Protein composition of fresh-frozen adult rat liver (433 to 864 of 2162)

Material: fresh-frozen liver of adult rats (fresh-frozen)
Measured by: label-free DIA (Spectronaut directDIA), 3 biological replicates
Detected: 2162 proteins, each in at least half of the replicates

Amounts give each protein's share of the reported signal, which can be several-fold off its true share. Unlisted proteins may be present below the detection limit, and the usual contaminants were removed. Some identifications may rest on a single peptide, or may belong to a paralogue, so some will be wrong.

rank	gene name	description	amount (%)
433	Ces2a	Pyrethroid hydrolase Ces2a	0.048
434	Psmb1	Proteasome subunit beta	0.048
435	Cct2	T-complex protein 1 subunit beta	0.048
436	Upb1	Beta-ureidopropionase	0.048
437	C3	Complement C3	0.048
438	Fkbp2	peptidylprolyl isomerase	0.048
439	Psma1	Proteasome subunit alpha type-1	0.048
440	LOC120093108	Dehydrogenase/reductase SDR family member 7-like	0.048
441	Hyou1	Hypoxia up-regulated protein 1	0.047
442	Ndufv2	NADH dehydrogenase [ubiquinone] flavoprotein 2, mitochondrial	0.047
443	Cyp2e1	Cytochrome P450 2E1	0.046
444	Cmbl	Carboxymethylenebutenolidase homolog	0.046
445	Dhrs4	Dehydrogenase/reductase SDR family member 4	0.046
446	Acads	Short-chain specific acyl-CoA dehydrogenase, mitochondrial	0.046
447	Rpl15	Large ribosomal subunit protein eL15	0.046
448	Aox3	aldehyde oxidase	0.046
449	Cct6a	T-complex protein 1 subunit zeta	0.046
450	Arf3/Arf1	ADP-ribosylation factor 3	0.046
451	Hyi	Putative hydroxypyruvate isomerase	0.046
452	Eci3	Enoyl-CoA delta isomerase 2	0.046
453	Lman2	Lectin, mannose-binding 2	0.046
454	Pfn1	Profilin-1	0.045
455	Rps27l	Small ribosomal subunit protein eS27-like	0.045
456	Hdhd3		0.045
457	Uqcrfs1	Cytochrome b-c1 complex subunit Rieske, mitochondrial	0.045
458	Ywhae	14-3-3 protein epsilon	0.045
459	Cyb5r3	NADH-cytochrome b5 reductase 3	0.045
460	Hsd17b13	17-beta-hydroxysteroid dehydrogenase 13	0.045
461	Gpi	Glucose-6-phosphate isomerase	0.045
462	Ctsc	Dipeptidyl peptidase 1	0.045
463	Rbp1	Retinol-binding protein 1	0.045
464	Khk	Ketohexokinase	0.044
465	Acot2	Acyl-coenzyme A thioesterase 2, mitochondrial	0.044
466	Srsf2	Serine/arginine-rich splicing factor 2	0.044
467	Mtch2	Mitochondrial carrier 2	0.044
468	Atp5pd	ATP synthase peripheral stalk subunit d, mitochondrial	0.044
469	Bsg	Basigin	0.044
470	Lman1	Protein ERGIC-53	0.044
471	Creg1	Cellular repressor of E1A-stimulated genes 1	0.043
472	Ces1dl1	Carboxylic ester hydrolase	0.043
473	Atp5pf	ATP synthase peripheral stalk subunit F6, mitochondrial	0.043
474	Pon3	Serum paraoxonase/lactonase 3	0.043
475	Hgd	Homogentisate 1,2-dioxygenase	0.043
476	Slc25a1	Tricarboxylate transport protein, mitochondrial	0.043
477	Uroc1	Urocanate hydratase	0.043
478	St13	Hsc70-interacting protein	0.043
479	Eif4a1	RNA helicase	0.042
480	Rrbp1	Ribosome-binding protein 1	0.042
481	Rdx	Radixin	0.042
482	Gda	Guanine deaminase	0.042
483	Rac1	Ras-related C3 botulinum toxin substrate 1	0.041
484	Pbld	Phenazine biosynthesis-like domain-containing protein	0.041
485	Fahd2a	Oxaloacetate tautomerase Fahd2a, mitochondrial	0.041
486	Cpq	Carboxypeptidase Q	0.041
487	Cct5	T-complex protein 1 subunit epsilon	0.041
488	Fgg	Fibrinogen gamma chain	0.041
489	Ndufa13	NADH dehydrogenase [ubiquinone] 1 alpha subcomplex subunit 13	0.041
490	Atp5mg	ATP synthase F(0) complex subunit g, mitochondrial	0.041
491	Igtp	Interferon gamma induced GTPase	0.04
492	Tcp1	T-complex protein 1 subunit alpha	0.04
493	Maoa	Amine oxidase	0.04
494	Hba-a3	Hemoglobin alpha, adult chain 3	0.04
495	Agmat	Guanidino acid hydrolase, mitochondrial	0.04
496	Glyat	Glycine N-acyltransferase	0.04
497	Hnrnpa3	Heterogeneous nuclear ribonucleoprotein A3	0.04
498	Baat	Bile acid-CoA:amino acid N-acyltransferase	0.04
499	Atl2	Atlastin GTPase 2	0.04
500	Akr1c12	Aldo-keto reductase family 1, member C12	0.04
501	Wdr1	WD repeat-containing protein 1	0.04
502	Cyp3a18	Cytochrome P450 3A18	0.039
503	Calm1/Calm2/Calm3	Calmodulin-1	0.039
504	Auh	Methylglutaconyl-CoA hydratase, mitochondrial	0.039
505	Bcap31	B-cell receptor-associated protein	0.039
506	Shmt1	Serine hydroxymethyltransferase	0.039
507	Sptan1	Spectrin alpha chain, non-erythrocytic 1	0.039
508	Pcbp1	Poly(rC) binding protein 1	0.039
509	Cyp2d3	Cytochrome P450 2D3	0.039
510	Rps23	Small ribosomal subunit protein uS12	0.039
511	Papss2		0.039
512	Anp32a	Acidic leucine-rich nuclear phosphoprotein 32 family member A	0.039
513	Tmpo		0.038
514	Aspdh	Aspartate dehydrogenase domain-containing protein	0.038
515	Lmna	Lamin A/C	0.038
516	Ahsg	Alpha-2-HS-glycoprotein	0.038
517	Apob	Apolipoprotein B-100	0.038
518	Psma4	Proteasome subunit alpha type-4	0.038
519	Vapa	Vesicle-associated membrane protein-associated protein A	0.038
520	Psma7	Proteasome subunit alpha type	0.038
521	Arhgdia	Rho GDP-dissociation inhibitor 1	0.038
522	Vim	Vimentin	0.038
523	Gstt2	Glutathione S-transferase theta-2	0.038
524	H1-4	Histone H1.4	0.037
525	Rab11b	Ras-related protein Rab-11B	0.037
526	Rps15	Small ribosomal subunit protein uS19	0.037
527	Hao1	2-Hydroxyacid oxidase 1	0.037
528	LOC100361008	Cytochrome c oxidase subunit 5A, mitochondrial	0.037
529	Ndufb3	NADH dehydrogenase [ubiquinone] 1 beta subcomplex subunit 3	0.037
530	Ugt2b37	UDP-glucuronosyltransferase	0.037
531	Tuba1c	Tubulin alpha-1C chain	0.037
532	Syncrip	Heterogeneous nuclear ribonucleoprotein Q	0.037
533	Gamt	Guanidinoacetate N-methyltransferase	0.037
534	Cct7	T-complex protein 1 subunit eta	0.037
535	Erp29	Endoplasmic reticulum resident protein 29	0.037
536	Timm13	Mitochondrial import inner membrane translocase subunit Tim13	0.037
537	Hdlbp		0.037
538	Manf	Mesencephalic astrocyte-derived neurotrophic factor	0.037
539	Hsd3b6	3 beta-hydroxysteroid dehydrogenase/Delta 5-->4-isomerase type 4	0.036
540	Ugdh	UDP-glucose 6-dehydrogenase	0.036
541	Ugt2b34	UDP-glucuronosyltransferase	0.036
542	Ddc	Aromatic-L-amino-acid decarboxylase	0.036
543	Lonp1	Lon protease homolog, mitochondrial	0.036
544	Rpn2	Dolichyl-diphosphooligosaccharide--protein glycosyltransferase subunit 2	0.036
545	Q5U2Q3	Ester hydrolase C11orf54 homolog	0.036
546	Gstk1	Glutathione S-transferase kappa 1	0.036
547	Cyp2c6	unspecific monooxygenase	0.036
548	Kynu	Kynureninase	0.036
549	Ndufv1	NADH dehydrogenase [ubiquinone] flavoprotein 1, mitochondrial	0.036
550	Rplp1	Large ribosomal subunit protein P1	0.036
551	Col1a1	Collagen alpha-1(I) chain	0.036
552	Acy1a	Aminoacylase-1A	0.036
553	Slc38a3	Sodium-coupled neutral amino acid transporter 3	0.036
554	Rap1a	Ras-related protein Rap-1A	0.035
555	Atl3	Atlastin GTPase 3	0.035
556	Pdhb	Pyruvate dehydrogenase E1 component subunit beta, mitochondrial	0.035
557	Gsr	Glutathione reductase	0.035
558	Lin28b	Lin-28 homolog B	0.035
559	Ube2n	Ubiquitin-conjugating enzyme E2 N	0.035
560	Stip1	Stress-induced-phosphoprotein 1	0.035
561	Sfpq	Splicing factor proline/glutamine rich (Polypyrimidine tract binding protein associated)	0.035
562	Ndufs3	NADH dehydrogenase [ubiquinone] iron-sulfur protein 3, mitochondrial	0.035
563	Vat1	Synaptic vesicle membrane protein VAT-1 homolog	0.035
564	Taldo1	Transaldolase	0.034
565	Acss3	Acyl-CoA synthetase short-chain family member 3, mitochondrial	0.034
566	Ttc36	Tetratricopeptide repeat protein 36	0.034
567	Eef1g	Elongation factor 1-gamma	0.034
568	Cyp2c23	Cytochrome P450 2C23	0.034
569	Hmgcl	Hydroxymethylglutaryl-CoA lyase, mitochondrial	0.034
570	Apmap	Adipocyte plasma membrane-associated protein	0.034
571	Cyp51a1	Lanosterol 14-alpha demethylase	0.034
572	Mcee	Methylmalonyl CoA epimerase	0.033
573	Rnh1	Ribonuclease inhibitor	0.033
574	Hnrnpc	Heterogeneous nuclear ribonucleoprotein C	0.033
575	Hpx	Hemopexin	0.033
576	Mtdh	Protein LYRIC	0.033
577	Ugt2b	UDP-glucuronosyltransferase 2B2	0.033
578	Asgr1	Asialoglycoprotein receptor 1	0.033
579	Ak3	GTP:AMP phosphotransferase AK3, mitochondrial	0.033
580	Cct4	T-complex protein 1 subunit delta	0.033
581	Capzb	F-actin-capping protein subunit beta	0.033
582	P81828	Urinary protein 2	0.033
583	Bckdhb	2-oxoisovalerate dehydrogenase subunit beta, mitochondrial	0.033
584	Slc2a2	Solute carrier family 2, facilitated glucose transporter member 2	0.033
585	Atp5f1e	ATP synthase F(1) complex subunit epsilon, mitochondrial	0.033
586	Iah1	Isoamyl acetate-hydrolyzing esterase 1 homolog	0.033
587	Acad11	Acyl-CoA dehydrogenase family member 11	0.033
588	Rad23b	UV excision repair protein RAD23 homolog B	0.033
589	Ndufs2	NADH dehydrogenase [ubiquinone] iron-sulfur protein 2, mitochondrial	0.033
590	Dbt	Dihydrolipoamide acetyltransferase component of pyruvate dehydrogenase complex	0.032
591	Anxa3	Annexin A3	0.032
592	Cct8	T-complex protein 1 subunit theta	0.032
593	Gm2a	Ganglioside GM2 activator	0.032
594	Pccb		0.032
595	Sec31a	Protein transport protein Sec31A	0.032
596	Acox3	Acyl-coenzyme A oxidase	0.032
597	Pgls	6-phosphogluconolactonase	0.032
598	Hao2	2-Hydroxyacid oxidase 2	0.032
599	Dhrs7l1	Dehydrogenase/reductase (SDR family) member 7	0.032
600	Acat2	Acetyl-CoA acetyltransferase, cytosolic	0.032
601	Spcs2	Signal peptidase complex subunit 2	0.032
602	Tbca	Tubulin-specific chaperone A	0.032
603	Nadk2	NAD kinase 2, mitochondrial	0.032
604	Apoa4	Apolipoprotein A-IV	0.032
605	Grpel1	GrpE protein homolog 1, mitochondrial	0.032
606	Ctsd	Cathepsin D	0.032
607	Hnrnpd	Heterogeneous nuclear ribonucleoprotein D0	0.032
608	Aars1	Alanine--tRNA ligase, cytoplasmic	0.032
609	Lrpap1	Alpha-2-macroglobulin receptor-associated protein	0.031
610	Hnrnpm	Heterogeneous nuclear ribonucleoprotein M	0.031
611	Nit1	Deaminated glutathione amidase	0.031
612	Hal	Histidine ammonia-lyase	0.031
613	Galk1	Galactokinase	0.031
614	Cyp4a3	Cytochrome P450, family 4, subfamily a, polypeptide 3	0.031
615	Xylb	Xylulose kinase	0.031
616	Slc27a2	Long-chain fatty acid transport protein 2	0.031
617	Slc25a20	Mitochondrial carnitine/acylcarnitine carrier protein	0.031
618	Dhtkd1	2-oxoadipate dehydrogenase complex component E1	0.031
619	Eprs1	Bifunctional glutamate/proline--tRNA ligase	0.031
620	Immt	MICOS complex subunit MIC60	0.031
621	Fmo1	Flavin-containing monooxygenase 1	0.031
622	Copa	Coatomer subunit alpha	0.031
623	Uba1	Ubiquitin-like modifier-activating enzyme 1	0.031
624	Ssr4	Translocon-associated protein subunit delta	0.031
625	Rps24	Small ribosomal subunit protein eS24	0.03
626	Macroh2a1	Core histone macro-H2A.1	0.03
627	Ube2v1	Ubiquitin conjugating enzyme E2 V1	0.03
628	Acnat2	Acyl-coenzyme A amino acid N-acyltransferase 2	0.03
629	Prdx4	Peroxiredoxin-4	0.03
630	Tgm2	Protein-glutamine gamma-glutamyltransferase 2	0.03
631	Pcbp2	Poly(rC) binding protein 2	0.03
632	Atp1a1	Sodium/potassium-transporting ATPase subunit alpha-1	0.03
633	Ube2d3	Ubiquitin-conjugating enzyme E2 D3	0.03
634	Atp2a1	Sarcoplasmic/endoplasmic reticulum calcium ATPase 1	0.03
635	Tymp	Thymidine phosphorylase	0.03
636	Fetub	Fetuin-B	0.03
637	Qprt	Nicotinate-nucleotide pyrophosphorylase [carboxylating]	0.03
638	Ogdh	2-oxoglutarate dehydrogenase complex component E1	0.03
639	Dars1	Aspartate--tRNA ligase, cytoplasmic	0.03
640	Dhfr	Dihydrofolate reductase	0.03
641	RT1-A2		0.03
642	H1-0	Histone H1.0	0.03
643	Acot1	Acyl-coenzyme A thioesterase 1	0.03
644	Rlc-a	Myosin regulatory light chain RLC-A	0.03
645	Gls2	Glutaminase liver isoform, mitochondrial	0.03
646	Hsd17b6	17-beta-hydroxysteroid dehydrogenase type 6	0.029
647	Psma2	Proteasome subunit alpha type-2	0.029
648	Psmc3	26S proteasome regulatory subunit 6A	0.029
649	Uqcrh	Cytochrome b-c1 complex subunit 6, mitochondrial	0.029
650	Pmpcb	Mitochondrial-processing peptidase subunit beta	0.029
651	Ndufa6	NADH dehydrogenase [ubiquinone] 1 alpha subcomplex subunit 6	0.029
652	Rps10	Small ribosomal subunit protein eS10	0.029
653	Tars1	threonine--tRNA ligase	0.029
654	Fkbp1a	Peptidyl-prolyl cis-trans isomerase FKBP1A	0.029
655	Xdh	Xanthine dehydrogenase/oxidase	0.029
656	Mtpn	Myotrophin	0.029
657	Ethe1		0.029
658	Uso1	General vesicular transport factor p115	0.029
659	Srm	Spermidine synthase	0.029
660	Cyp2c55	Cytochrome P450 2C55	0.029
661	Aprt	Adenine phosphoribosyltransferase	0.029
662	Actr2	Actin-related protein 2	0.029
663	Gc		0.029
664	Adi1	Acireductone dioxygenase	0.029
665	Ndufa10	NADH dehydrogenase [ubiquinone] 1 alpha subcomplex subunit 10, mitochondrial	0.029
666	Sult1c2a	Sulfotransferase 1C2A	0.028
667	Gckr	Glucokinase regulatory protein	0.028
668	Apoc1	Apolipoprotein C-I	0.028
669	Anp32b	Acidic leucine-rich nuclear phosphoprotein 32 family member B	0.028
670	Pdlim1	PDZ and LIM domain protein 1	0.028
671	Ldhd	Probable D-lactate dehydrogenase, mitochondrial	0.028
672	Ndufc2		0.028
673	Hnrnph1	Heterogeneous nuclear ribonucleoprotein H2	0.028
674	Nans	N-acetylneuraminate-9-phosphate synthase	0.028
675	P21794	Hormone-induced protein 70 kDa	0.028
676	Alyref	Aly/REF export factor	0.028
677	Ran	GTP-binding nuclear protein Ran	0.028
678	Hmgb1	High mobility group protein B1	0.028
679	Aox1	Aldehyde oxidase 1	0.028
680	Ptbp1	Polypyrimidine tract-binding protein 1	0.028
681	Tuba4a	Tubulin alpha-4A chain	0.028
682	Rps27	Small ribosomal subunit protein eS27	0.028
683	Rps29	Small ribosomal subunit protein uS14	0.028
684	Acad8	Isobutyryl-CoA dehydrogenase, mitochondrial	0.028
685	Akr7a2	Aflatoxin B1 aldehyde reductase member 2	0.028
686	Echdc2	Enoyl CoA hydratase domain containing 2	0.027
687	Apoa2	Apolipoprotein A-II	0.027
688	Stbd1	Starch-binding domain-containing protein 1	0.027
689	Srsf4	Serine and arginine rich splicing factor 4	0.027
690	Adhfe1	Hydroxyacid-oxoacid transhydrogenase, mitochondrial	0.027
691	Slc25a12	Electrogenic aspartate/glutamate antiporter SLC25A12, mitochondrial	0.027
692	Cox7a2	Cytochrome c oxidase subunit 7A2, mitochondrial	0.027
693	Vcl	Vinculin	0.027
694	Psma6	Proteasome subunit alpha type-6	0.027
695	Cpox	Oxygen-dependent coproporphyrinogen-III oxidase, mitochondrial	0.027
696	Tpt1	Translationally-controlled tumor protein	0.027
697	Sccpdh	Saccharopine dehydrogenase-like oxidoreductase	0.027
698	Mmut	Methylmalonyl-CoA mutase, mitochondrial	0.027
699	Rpl30	Large ribosomal subunit protein eL30	0.027
700	Apoc3	Apolipoprotein C-III	0.027
701	Dhcr7	7-dehydrocholesterol reductase	0.027
702	Faah	Fatty-acid amide hydrolase 1	0.027
703	Ap2m1	AP-2 complex subunit mu	0.027
704	B2m	Beta-2-microglobulin	0.027
705	Ndufa8	NADH dehydrogenase [ubiquinone] 1 alpha subcomplex subunit 8	0.027
706	Slc25a10	Mitochondrial dicarboxylate carrier	0.027
707	Mt-nd5	NADH-ubiquinone oxidoreductase chain 5	0.026
708	Clta	Clathrin light chain A	0.026
709	Fkbp4	Peptidyl-prolyl cis-trans isomerase FKBP4	0.026
710	Ints6l	Integrator complex subunit 6 like	0.026
711	Mlec	Malectin	0.026
712	Gstm7	Glutathione S-transferase Mu 7	0.026
713	Tagln2	Transgelin-2	0.026
714	Fus	Fus RNA binding protein	0.026
715	Cndp2	Cytosolic non-specific dipeptidase	0.026
716	Npc2	NPC intracellular cholesterol transporter 2	0.026
717	Gne	Bifunctional UDP-N-acetylglucosamine 2-epimerase/N-acetylmannosamine kinase	0.026
718	Abcd3	ATP-binding cassette sub-family D member 3	0.026
719	Kgd4	Alpha-ketoglutarate dehydrogenase subunit 4	0.026
720	Ndufb5	NADH dehydrogenase [ubiquinone] 1 beta subcomplex subunit 5, mitochondrial	0.026
721	Hnrnpl	Heterogeneous nuclear ribonucleoprotein L	0.026
722	Hspa4	Heat shock 70 kDa protein 4	0.026
723	Tpm3	Tropomyosin alpha-3 chain	0.026
724	Psmb7	Proteasome subunit beta type-7	0.026
725	Coq8a	Atypical kinase COQ8A, mitochondrial	0.026
726	Ces1f		0.026
727	Aass	Alpha-aminoadipic semialdehyde synthase, mitochondrial	0.026
728	Me1	Malic enzyme	0.025
729	Arpc4	Actin-related protein 2/3 complex subunit 4	0.025
730	Ganab	Glucosidase II alpha subunit	0.025
731	Erp44		0.025
732	Psma3	Proteasome subunit alpha type-3	0.025
733	Slc25a11	Mitochondrial 2-oxoglutarate/malate carrier protein	0.025
734	Cyp2c70	Cytochrome P450 2C70	0.025
735	Ndufs4	NADH dehydrogenase [ubiquinone] iron-sulfur protein 4, mitochondrial	0.025
736	Ndufb10	NADH dehydrogenase [ubiquinone] 1 beta subcomplex subunit 10	0.025
737	Mpc1	Mitochondrial pyruvate carrier 1	0.025
738	Pdcd6ip	Programmed cell death 6-interacting protein	0.025
739	Mtarc2	Mitochondrial amidoxime reducing component 2	0.025
740	Sqor	Sulfide:quinone oxidoreductase, mitochondrial	0.025
741	Tubb2a	Tubulin beta-2A chain	0.025
742	Sptbn1	Spectrin beta chain	0.025
743	Kmo	Kynurenine 3-monooxygenase	0.025
744	Slc25a15	Mitochondrial ornithine transporter 1	0.024
745	Cox6a1	Cytochrome c oxidase subunit 6A1, mitochondrial	0.024
746	Pcyt2	Ethanolamine-phosphate cytidylyltransferase	0.024
747	AABR07016623.1	Large ribosomal subunit protein eL28	0.024
748	Glyctk	Glycerate kinase	0.024
749	Kpnb1	Importin subunit beta-1	0.024
750	Ap2a2	AP-2 complex subunit alpha-2	0.024
751	Ndufs6	NADH dehydrogenase [ubiquinone] iron-sulfur protein 6, mitochondrial	0.024
752	Nucb2	Nucleobindin-2	0.024
753	Ttpa	Alpha-tocopherol transfer protein	0.024
754	Pon2	Serum paraoxonase/arylesterase 2	0.024
755	Acy3	N-acyl-aromatic-L-amino acid amidohydrolase (carboxylate-forming)	0.024
756	Actr3	Actin-related protein 3	0.024
757	Nap1l1	Nucleosome assembly protein 1-like 1	0.024
758	Cbr4	3-oxoacyl-[acyl-carrier-protein] reductase	0.024
759	Ddx5	Probable ATP-dependent RNA helicase DDX5	0.024
760	Pck1	Phosphoenolpyruvate carboxykinase, cytosolic [GTP]	0.024
761	Hnrnpab	Heterogeneous nuclear ribonucleoprotein A/B	0.024
762	Snx3	Sorting nexin-3	0.024
763	Psmd11	26S proteasome non-ATPase regulatory subunit 11	0.024
764	Slc27a5	Long-chain fatty acid transport protein 5	0.024
765	Mix23	Protein MIX23	0.023
766	Apoh		0.023
767	Pnpo	Pyridoxine-5'-phosphate oxidase	0.023
768	Psme2	Proteasome activator complex subunit 2	0.023
769	Copb1	Coatomer subunit beta	0.023
770	Srsf1	Serine/arginine-rich splicing factor 1	0.023
771	Tubb3	Tubulin beta-3 chain	0.023
772	Aldoa	Fructose-bisphosphate aldolase A	0.023
773	Cyp4f1	Cytochrome P450 4F1	0.023
774	Rtcb	RNA-splicing ligase RtcB homolog	0.023
775	Mthfs	5-formyltetrahydrofolate cyclo-ligase	0.023
776	Btf3	Transcription factor BTF3	0.023
777	Fn1	Fibronectin	0.023
778	Ugt1a5	UDP-glucuronosyltransferase 1A5	0.023
779	Ywhag	14-3-3 protein gamma	0.023
780	Ndufab1	Acyl carrier protein	0.023
781	Vdac3	Non-selective voltage-gated ion channel VDAC3	0.023
782	Bbox1	Gamma-butyrobetaine dioxygenase	0.023
783	Cpped1	Serine/threonine-protein phosphatase CPPED1	0.023
784	Lypla1	Acyl-protein thioesterase 1	0.023
785	Ppif	Peptidyl-prolyl cis-trans isomerase F, mitochondrial	0.023
786	Capza1	F-actin-capping protein subunit alpha-1	0.023
787	Fgb	Fibrinogen beta chain	0.023
788	Anxa5	Annexin A5	0.023
789	Pls3	Plastin-3	0.023
790	Pmm2	Phosphomannomutase	0.023
791	Rab5a	small monomeric GTPase	0.023
792	Cand1	Cullin-associated NEDD8-dissociated protein 1	0.023
793	Usp5	Ubiquitin carboxyl-terminal hydrolase	0.023
794	Fmo5	Flavin-containing monooxygenase 5	0.023
795	Abcg3	Guanylate binding protein family member 6	0.022
796	Lima1	LIM domain and actin-binding protein 1	0.022
797	Ahnak	AHNAK nucleoprotein	0.022
798	Atic	Bifunctional purine biosynthesis protein ATIC	0.022
799	Abat	4-aminobutyrate aminotransferase, mitochondrial	0.022
800	Sfxn1		0.022
801	Rab18	Ras-related protein Rab-18	0.022
802	Psap	Prosaposin	0.022
803	As3mt	Arsenite methyltransferase	0.022
804	Gk	Glycerol kinase	0.022
805	Nedd8	Ubiquitin-like protein NEDD8	0.022
806	Plg	Plasminogen	0.022
807	Acad9	Complex I assembly factor ACAD9, mitochondrial	0.022
808	Urad	2-oxo-4-hydroxy-4-carboxy-5-ureidoimidazoline decarboxylase	0.022
809	Pa2g4	Proliferation-associated protein 2G4	0.022
810	Stt3a	Dolichyl-diphosphooligosaccharide--protein glycosyltransferase subunit STT3A	0.022
811	Sephs2		0.022
812	Ndufa7	NADH dehydrogenase [ubiquinone] 1 alpha subcomplex subunit 7	0.022
813	Cyp4a2	Cytochrome P450 4A2	0.022
814	Sars1	Serine--tRNA ligase, cytoplasmic	0.022
815	Psmd1	26S proteasome non-ATPase regulatory subunit 1	0.022
816	Atp5mk	ATP synthase F(0) complex subunit k, mitochondrial	0.022
817	Mdp1	Magnesium-dependent phosphatase 1	0.022
818	Tmed10	Transmembrane emp24 domain-containing protein 10	0.022
819	Atp2a2	Sarcoplasmic/endoplasmic reticulum calcium ATPase 2	0.021
820	Psma5	Proteasome subunit alpha type	0.021
821	Ces2e	Pyrethroid hydrolase Ces2e	0.021
822	Yars1	Tyrosine--tRNA ligase, cytoplasmic	0.021
823	Vps35	Vacuolar protein sorting-associated protein 35	0.021
824	Tfg	Trafficking from ER to golgi regulator	0.021
825	Eif1	Eukaryotic translation initiation factor 1	0.021
826	Cp	Ceruloplasmin	0.021
827	Txn2	Thioredoxin, mitochondrial	0.021
828	Mt-atp8	ATP synthase F(0) complex subunit 8	0.021
829	Srsf3	Serine and arginine rich splicing factor 3	0.021
830	Cttn	Src substrate cortactin	0.021
831	Emc7	Endoplasmic reticulum membrane protein complex subunit 7	0.021
832	Aldh5a1	Succinate-semialdehyde dehydrogenase, mitochondrial	0.021
833	Hsd17b11	Estradiol 17-beta-dehydrogenase 11	0.021
834	Ptgr1	Prostaglandin reductase 1	0.021
835	Mccc1	Methylcrotonoyl-CoA carboxylase subunit alpha, mitochondrial	0.021
836	Acss2	Propionate--CoA ligase	0.021
837	Ociad1	OCIA domain-containing protein 1	0.021
838	Dnajb11	DnaJ homolog subfamily B member 11	0.021
839	Psmd4		0.021
840	Haao	3-hydroxyanthranilate 3,4-dioxygenase	0.021
841	Psmc2	26S proteasome regulatory subunit 7	0.02
842	Psmd12	26S proteasome non-ATPase regulatory subunit 12	0.02
843	Mccc2	Methylcrotonoyl-CoA carboxylase beta chain, mitochondrial	0.02
844	Cryz	Quinone oxidoreductase	0.02
845	Ugt1a6	UDP-glucuronosyltransferase 1A6	0.02
846	Cdv3	Protein CDV3 homolog	0.02
847	Txnl1	Thioredoxin-like protein 1	0.02
848	Cyp2c13	Cytochrome P450, family 2, subfamily c, polypeptide 13	0.02
849	Dpyd	Dihydropyrimidine dehydrogenase [NADP(+)]	0.02
850	Map4	Microtubule-associated protein	0.02
851	Rdh11	NADP-retinol dehydrogenase	0.02
852	Ppcs	Phosphopantothenate--cysteine ligase	0.02
853	Eif5	Eukaryotic translation initiation factor 5	0.02
854	Ndufb11	NADH dehydrogenase [ubiquinone] 1 beta subcomplex subunit 11, mitochondrial	0.02
855	Txndc5	protein disulfide-isomerase	0.02
856	Mttp	Microsomal triglyceride transfer protein large subunit	0.02
857	Mcfd2	Multiple coagulation factor deficiency protein 2 homolog	0.02
858	Rbp4	Retinol-binding protein 4	0.02
859	Ndufb9	NADH dehydrogenase [ubiquinone] 1 beta subcomplex subunit 9	0.02
860	Entpd5	Ectonucleoside triphosphate diphosphohydrolase 5	0.02
861	P01836	Ig kappa chain C region, A allele	0.02
862	Psmc4	26S proteasome regulatory subunit 6B	0.02
863	Ambp	Protein AMBP	0.02
864	Ftl1	Ferritin light chain 1	0.02